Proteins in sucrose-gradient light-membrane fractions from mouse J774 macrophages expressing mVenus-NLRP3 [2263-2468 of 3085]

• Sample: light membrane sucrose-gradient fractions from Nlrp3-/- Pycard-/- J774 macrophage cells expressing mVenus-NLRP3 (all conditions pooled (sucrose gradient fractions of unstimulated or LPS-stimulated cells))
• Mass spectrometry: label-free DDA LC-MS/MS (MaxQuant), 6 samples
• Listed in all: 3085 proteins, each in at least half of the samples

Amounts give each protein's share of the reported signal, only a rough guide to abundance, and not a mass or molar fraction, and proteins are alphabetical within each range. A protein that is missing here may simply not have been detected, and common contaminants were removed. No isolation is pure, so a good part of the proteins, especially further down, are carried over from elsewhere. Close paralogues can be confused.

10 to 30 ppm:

| Symbol | Protein | Annotated in |
| --- | --- | --- |
| 5031439G07Rik | Uncharacterized protein KIAA0930 homolog |  |
| Abcf3 | ATP-binding cassette sub-family F member 3 |  |
| Abhd1 | Protein ABHD1 | membrane |
| Abr | Active breakpoint cluster region-related protein | cell projection and dendritic spine |
| Acad9 | Complex I assembly factor ACAD9, mitochondrial | mitochondrion |
| Acadl | Long-chain specific acyl-CoA dehydrogenase, mitochondrial | mitochondrion |
| Aco2 | Aconitate hydratase, mitochondrial | mitochondrion |
| Actr1b | Beta-centractin | cytoplasm and cytoskeleton |
| Adam9 | Disintegrin and metalloproteinase domain-containing protein 9 | cell membrane |
| Ak2 | Adenylate kinase 2, mitochondrial | mitochondrion |
| Akap10 | A-kinase anchor protein 10, mitochondrial | mitochondrion and membrane |
| Aldh3b1/Aldh3b3/Aldh3b2 | Aldehyde dehydrogenase family 3 member B1 | cell membrane |
| Alg14 | UDP-N-acetylglucosamine transferase subunit ALG14 | endoplasmic reticulum |
| Ano6 | Anoctamin-6 | cell membrane |
| Ash2l | Set1/Ash2 histone methyltransferase complex subunit ASH2 | nucleus |
| Aspm | Abnormal spindle-like microcephaly-associated protein homolog | cytoplasm and cytoskeleton |
| Atp5mg | ATP synthase F(0) complex subunit g, mitochondrial | mitochondrion |
| Atr | Serine/threonine-protein kinase ATR | nucleus and chromosome |
| Bak1 | Bcl-2 homologous antagonist/killer | mitochondrion |
| Bcl2l1 | Bcl-2-like protein 1 | mitochondrion and nucleus |
| Bid | BH3-interacting domain death agonist | cytoplasm and mitochondrion |
| Bin1 | Myc box-dependent-interacting protein 1 | nucleus and cytoplasm |
| Btk | Tyrosine-protein kinase BTK | cytoplasm and cell membrane |
| Ccl9 | C-C motif chemokine 9 | secreted |
| Cdk12 | Cyclin-dependent kinase 12 | nucleus |
| Cdkn2aipnl | CDKN2AIP N-terminal-like protein |  |
| Cep131 | Centrosomal protein of 131 kDa | cytoplasm and cytoskeleton |
| Cinp | Cyclin-dependent kinase 2-interacting protein | nucleus |
| Cisd1 | CDGSH iron-sulfur domain-containing protein 1 | mitochondrion |
| Commd7 | COMM domain-containing protein 7 | cytoplasmic vesicle |
| Cops5 | COP9 signalosome complex subunit 5 | cytoplasm and cytosol |
| Cops8 | COP9 signalosome complex subunit 8 | cytoplasm and nucleus |
| Coro7 | Coronin-7 | Golgi and cytoplasmic vesicle |
| Cul4a | Cullin-4A |  |
| Cul4b | Cullin-4B | cytoplasm and nucleus |
| Cyp4f16 | Cytochrome P450 CYP4F16 |  |
| Dhx8 | ATP-dependent RNA helicase DHX8 | nucleus |
| Dld | Dihydrolipoyl dehydrogenase, mitochondrial | mitochondrion and nucleus |
| Dpy30 | Protein dpy-30 homolog | nucleus and Golgi |
| Eif2d | Eukaryotic translation initiation factor 2D | cytoplasm |
| Exoc8 | Exocyst complex component 8 | cytoplasm and perinuclear region |
| Fam50a | Protein FAM50A | nucleus |
| Fkbp4 | Peptidyl-prolyl cis-trans isomerase FKBP4 | cytoplasm and cytosol |
| FRRS1 | Ferric-chelate reductase 1 | membrane |
| Fyn/Src/Lck/… | Tyrosine-protein kinase Fyn | cytoplasm and nucleus |
| Galnt2 | Polypeptide N-acetylgalactosaminyltransferase 2 | Golgi and secreted |
| Gatad2a | Transcriptional repressor p66 alpha | nucleus and chromosome |
| Gemin2 | Gem-associated protein 2 | nucleus and gem |
| Gga1 | ADP-ribosylation factor-binding protein GGA1 | Golgi and endosome membrane |
| Golim4 | Golgi integral membrane protein 4 | Golgi and endosome membrane |
| Gosr1 | Golgi SNAP receptor complex member 1 | Golgi |
| Gpat4 | Glycerol-3-phosphate acyltransferase 4 | endoplasmic reticulum |
| Gpr108 | Protein GPR108 | Golgi |
| Gpr89 | Golgi pH regulator | Golgi |
| Haus4 | HAUS augmin-like complex subunit 4 | cytoplasm and cytoskeleton |
| Hdgf | Hepatoma-derived growth factor | nucleus and cytoplasm |
| Herc4 | Probable E3 ubiquitin-protein ligase HERC4 | cytoplasm and cytosol |
| Hk1 | Hexokinase-1 | mitochondrion and cytoplasm |
| Imp3 | U3 small nucleolar ribonucleoprotein protein IMP3 | nucleus and nucleolus |
| Ints11 | Integrator complex subunit 11 | nucleus and cytoplasm |
| Ipo9 | Importin-9 | cytoplasm and nucleus |
| Kctd12 | BTB/POZ domain-containing protein KCTD12 | presynaptic cell membrane and postsynaptic cell membrane |
| Kif4 | Chromosome-associated kinesin KIF4 | nucleus and chromosome |
| L1cam | Neural cell adhesion molecule L1 | cell membrane and cell projection |
| Lasp1 | LIM and SH3 domain protein 1 | cytoplasm and cell cortex |
| Leng8 | Leukocyte receptor cluster member 8 homolog |  |
| Lims1/Lims2 | LIM and senescent cell antigen-like-containing domain protein 1 | cell junction and focal adhesion |
| Lonp1 | Lon protease homolog, mitochondrial | mitochondrion |
| Loxl3 | Lysyl oxidase homolog 3 | secreted and extracellular space |
| Lrrc8c | Volume-regulated anion channel subunit LRRC8C | cell membrane and endoplasmic reticulum |
| Lrrk2 | Leucine-rich repeat serine/threonine-protein kinase 2 | cytoplasmic vesicle and perikaryon |
| Man2b2 | Epididymis-specific alpha-mannosidase | secreted |
| Map1lc3b/Map1lc3a | Microtubule-associated protein 1 light chain 3 beta | cytoplasmic vesicle and autophagosome membrane |
| Marf1 | Meiosis regulator and mRNA stability factor 1 | peroxisome |
| Mcts1/Mcts2 | Malignant T-cell-amplified sequence 1 | cytoplasm |
| Med1 | Mediator of RNA polymerase II transcription subunit 1 | nucleus |
| Med24 | Mediator of RNA polymerase II transcription subunit 24 | nucleus |
| Mki67 | Proliferation marker protein Ki-67 | chromosome and nucleus |
| Mkln1 | Muskelin | cytoplasm and cytosol |
| Mkrn1/Mkrn3 | E3 ubiquitin-protein ligase makorin-1 |  |
| Mrpl12 | Large ribosomal subunit protein bL12m | mitochondrion |
| Mrpl13 | Large ribosomal subunit protein uL13m | mitochondrion |
| Mrpl44 | Large ribosomal subunit protein mL44 | mitochondrion |
| Mrps2 | Small ribosomal subunit protein uS2m | mitochondrion |
| Mrps30 | Large ribosomal subunit protein mL65 | mitochondrion |
| Mrps34 | Small ribosomal subunit protein mS34 | mitochondrion |
| Ndufa2 | NADH dehydrogenase [ubiquinone] 1 alpha subcomplex subunit 2 | mitochondrion |
| Nop10 | H/ACA ribonucleoprotein complex subunit 3 | nucleus and nucleolus |
| Notch2 | Neurogenic locus notch homolog protein 2 | cell membrane and nucleus |
| Nup210 | Nuclear pore membrane glycoprotein 210 | nucleus and nuclear pore complex |
| Nup54 | Nuclear pore complex protein Nup54 | nucleus and nuclear pore complex |
| Osbpl11 | Oxysterol-binding protein-related protein 11 | late endosome membrane and Golgi |
| Oxa1l | Mitochondrial inner membrane protein OXA1L | mitochondrion |
| P2rx7 | P2X purinoceptor 7 | cell membrane |
| Pan3 | PAN2-PAN3 deadenylation complex subunit Pan3 | cytoplasm and p-body |
| Peak1 | Inactive tyrosine-protein kinase PEAK1 | cytoplasm and cytoskeleton |
| Pex12 | Peroxisome assembly protein 12 | peroxisome |
| Pfkl | ATP-dependent 6-phosphofructokinase, liver type | cytoplasm |
| Pi4ka | Phosphatidylinositol 4-kinase alpha | cytoplasm and cell membrane |
| Poglut1 | Protein O-glucosyltransferase 1 | endoplasmic reticulum |
| Pole2 | DNA polymerase epsilon subunit 2 | nucleus |
| Polr2c | DNA-directed RNA polymerase II subunit RPB3 | nucleus |
| Polr2g | DNA-directed RNA polymerase II subunit RPB7 | nucleus |
| Polr3a | DNA-directed RNA polymerase |  |
| Ppip5k2 | Inositol hexakisphosphate and diphosphoinositol-pentakisphosphate kinase 2 | cytoplasm and cytosol |
| Prdx2 | Peroxiredoxin-2 | cytoplasm |
| Prkcd | Protein kinase C delta type | cytoplasm and perinuclear region |
| Proser1 | Proline and serine-rich protein 1 |  |
| Pvr | Poliovirus receptor |  |
| Ranbp9 | Ran-binding protein 9 | cytoplasm and cell membrane |
| Rap2c | Ras-related protein Rap-2c | cytoplasm and recycling endosome membrane |
| Rfc2 | Replication factor C subunit 2 | nucleus |
| Rfc4 | Replication factor C subunit 4 | nucleus |
| Rictor | Rapamycin-insensitive companion of mTOR | cell membrane and endoplasmic reticulum |
| Riok3 | Serine/threonine-protein kinase RIO3 | cytoplasm |
| Ripk1 | Receptor-interacting serine/threonine-protein kinase 1 | cytoplasm and cell membrane |
| Sap18 | Histone deacetylase complex subunit SAP18 | nucleus and cytoplasm |
| Scarb1 | Scavenger receptor class B member 1 | cell membrane and membrane |
| Scyl1 | N-terminal kinase-like protein | cytoplasm and cytoskeleton |
| Sema4d | Semaphorin-4D | cell membrane |
| Septin8 | Septin-8 | cytoplasm and cytoskeleton |
| Slc25a10 | Mitochondrial dicarboxylate carrier | mitochondrion |
| Slc39a7 | Zinc transporter SLC39A7 | endoplasmic reticulum and Golgi |
| Slmap | Sarcolemmal membrane-associated protein | cell membrane and sarcolemma |
| Sltm | SAFB-like transcription modulator | nucleus |
| Smg7 | Nonsense-mediated mRNA decay factor SMG7 | cytoplasm and nucleus |
| Sod1 | Superoxide dismutase [Cu-Zn] | cytoplasm and nucleus |
| Sp1 | Transcription factor Sp1 | nucleus and cytoplasm |
| Spns1 | Protein spinster homolog 1 | lysosome |
| Spp1 | Osteopontin | secreted |
| Srpk2 | SRSF protein kinase 2 | cytoplasm and nucleus |
| St13 | Hsc70-interacting protein | cytoplasm |
| Stx17 | Syntaxin-17 | endoplasmic reticulum and smooth endoplasmic reticulum membrane |
| Stxbp3 | Syntaxin-binding protein 3 | cytoplasm and cytosol |
| Surf1 | Surfeit locus protein 1 | mitochondrion |
| Tacc1 | Transforming acidic coiled-coil-containing protein 1 | cytoplasm and nucleus |
| Tfeb | Transcription factor EB | nucleus and cytoplasm |
| Tmod3 | Tropomodulin-3 | cytoplasm and cytoskeleton |
| Tpm4 | Tropomyosin alpha-4 chain | cytoplasm and cytoskeleton |
| Trappc1 | Trafficking protein particle complex subunit 1 | Golgi and endoplasmic reticulum |
| Trappc13 | Trafficking protein particle complex subunit 13 |  |
| Trappc3 | Trafficking protein particle complex subunit 3 | Golgi and endoplasmic reticulum |
| Trip12 | E3 ubiquitin-protein ligase TRIP12 | nucleus and nucleoplasm |
| Tsg101 | Tumor susceptibility gene 101 protein | cytoplasm and early endosome membrane |
| Tufm | Elongation factor Tu, mitochondrial | mitochondrion |
| Ubl4a | Ubiquitin-like protein 4A | cytoplasm and cytosol |
| Ubqln2 | Ubiquilin-2 | cytoplasm and nucleus |
| Vav1 | Proto-oncogene vav |  |
| Vti1b | Vesicle transport through interaction with t-SNAREs homolog 1B | early endosome membrane and late endosome membrane |
| Wdfy1 | WD repeat and FYVE domain-containing protein 1 | early endosome |
| Wdr59 | GATOR2 complex protein WDR59 | lysosome |
| Wnk1 | Serine/threonine-protein kinase WNK1 | cytoplasm and nucleus |
| Yipf6 | Protein YIPF6 | Golgi |
| Ythdc2 | 3'-5' RNA helicase YTHDC2 | cytoplasm and perinuclear region |

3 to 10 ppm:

| Gene | Description | Annotated in |
| --- | --- | --- |
| Abcb6 | ATP-binding cassette sub-family B member 6 | cell membrane and mitochondrion |
| Abhd5 | 1-acylglycerol-3-phosphate O-acyltransferase ABHD5 | cytoplasm and lipid droplet |
| Bnip1 | Vesicle transport protein SEC20 | endoplasmic reticulum and mitochondrion |
| Brk1 | Protein BRICK1 | cytoplasm and cytoskeleton |
| Cdc27 | Cell division cycle protein 27 homolog | nucleus and cytoplasm |
| Comt | Catechol O-methyltransferase | cytoplasm and cell membrane |
| Cpsf4 | Cleavage and polyadenylation specificity factor subunit 4 | nucleus |
| Ddx21 | Nucleolar RNA helicase 2 | nucleus and nucleolus |
| Dennd4c | DENN domain-containing protein 4C | cytoplasmic vesicle membrane and cell membrane |
| Dnajb1 | DnaJ homolog subfamily B member 1 | cytoplasm and nucleus |
| Ei24 | Etoposide-induced protein 2.4 | nucleus and cytoplasm |
| Fam76a | Protein FAM76A |  |
| Fmnl3 | Formin-like protein 3 | cytoplasm and cell membrane |
| Haus3 | HAUS augmin-like complex subunit 3 | cytoplasm and cytoskeleton |
| Hdac2 | Histone deacetylase 2 | nucleus and cytoplasm |
| Imp4 | U3 small nucleolar ribonucleoprotein protein IMP4 | nucleus and nucleolus |
| Impdh1 | Inosine-5'-monophosphate dehydrogenase 1 | cytoplasm and nucleus |
| Inip | SOSS complex subunit C | nucleus |
| Ipo4 | Importin-4 | cytoplasm and nucleus |
| Kif11 | Kinesin-like protein KIF11 | cytoplasm and cytoskeleton |
| Luc7l2 | Putative RNA-binding protein Luc7-like 2 | nucleus and nucleoplasm |
| Mapk3 | Mitogen-activated protein kinase 3 | cytoplasm and nucleus |
| Mbnl3 | Muscleblind-like protein 3 | nucleus and cytoplasm |
| Med13 | Mediator of RNA polymerase II transcription subunit 13 | nucleus |
| Med23 | Mediator of RNA polymerase II transcription subunit 23 | nucleus |
| Mrpl38 | Large ribosomal subunit protein mL38 | mitochondrion |
| Ndufs1 | NADH-ubiquinone oxidoreductase 75 kDa subunit, mitochondrial | mitochondrion |
| Nelfe | Negative elongation factor E | nucleus and chromosome |
| Nhp2 | H/ACA ribonucleoprotein complex subunit 2 | nucleus and nucleolus |
| Nsfl1c | NSFL1 cofactor p47 | nucleus and Golgi |
| Nup35 | Nucleoporin NUP35 | nucleus and nuclear pore complex |
| Ocrl | Inositol polyphosphate 5-phosphatase OCRL | cytoplasmic vesicle and phagosome membrane |
| Pcnt | Pericentrin | cytoplasm and cytoskeleton |
| Plekho2 | Pleckstrin homology domain-containing family O member 2 |  |
| Prex1 | Phosphatidylinositol 3,4,5-trisphosphate-dependent Rac exchanger 1 protein | cytoplasm and cytosol |
| Ptpn12 | Tyrosine-protein phosphatase non-receptor type 12 | cytoplasm and cell junction |
| Ptpn2 | Tyrosine-protein phosphatase non-receptor type 2 | endoplasmic reticulum and nucleus |
| Rab11fip5 | Rab11 family-interacting protein 5 | cytoplasm and recycling endosome membrane |
| Rai14 | Ankycorbin | cytoplasm and cytoskeleton |
| Rbm4/Rbm4b | RNA-binding protein 4 | nucleus and nucleolus |
| Sec61a2 | Protein transport protein Sec61 subunit alpha isoform 2 | endoplasmic reticulum |
| Septin6 | Septin-6 | cytoplasm and cytoskeleton |
| Slc35c1 | GDP-fucose transporter 1 | Golgi |
| Slc9a6 | Sodium/hydrogen exchanger 6 | endosome membrane and recycling endosome membrane |
| Spryd7 | SPRY domain-containing protein 7 |  |
| Szt2 | KICSTOR complex protein SZT2 | lysosome and peroxisome |
| Tbck | TBC domain-containing protein kinase-like protein | cytoplasm and cytoskeleton |
| Tm2d3 | TM2 domain-containing protein 3 | membrane |
| Trex1 | Three-prime repair exonuclease 1 | nucleus and cytoplasm |
| Ubr5 | E3 ubiquitin-protein ligase UBR5 | nucleus and cytoplasm |
| Uhrf1 | E3 ubiquitin-protein ligase UHRF1 | nucleus |
| Wdr24 | GATOR2 complex protein WDR24 | lysosome |